COLlagen (col-166), Caenorhabditis elegans

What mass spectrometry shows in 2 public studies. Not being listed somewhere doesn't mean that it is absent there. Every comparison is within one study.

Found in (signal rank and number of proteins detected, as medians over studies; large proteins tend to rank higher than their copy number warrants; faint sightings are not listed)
* larva; #1000 of 3300 (1 study)

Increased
* L3 larvae (exiting dauer) vs dauer larvae — whole daf-2(e1370) mutant Caenorhabditis elegans larvae — 13× (n=3)

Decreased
* UV-B (60 mJ/cm2, 6 h) vs mock treatment — whole L1 larvae of Caenorhabditis elegans (wild type N2) — 20× (n=5)
* UV-B (60 mJ/cm2, 6 h) vs mock treatment — whole L1 larvae of Caenorhabditis elegans lin-52(n771) mutants — 9.3× (n=5)